**Leishmania donovani LDBPK_241550 WD_domain_G-beta_repeat_putative/Pfam:PF00400**

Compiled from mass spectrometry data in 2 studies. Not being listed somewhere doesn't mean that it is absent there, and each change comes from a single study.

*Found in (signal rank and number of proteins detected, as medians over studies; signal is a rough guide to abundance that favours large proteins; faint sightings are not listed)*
- axenic amastigotes  rank 840 of 2500 (1 study)
- cultured cells  rank 1700 of 5800 (2 studies, 1300 to 2000)

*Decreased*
- Leishmania donovani ornithine decarboxylase deletion (del-odc) promastigotes; 48 h putrescine starvation vs putrescine-supplemented 0 h: 1.3-fold (n=3)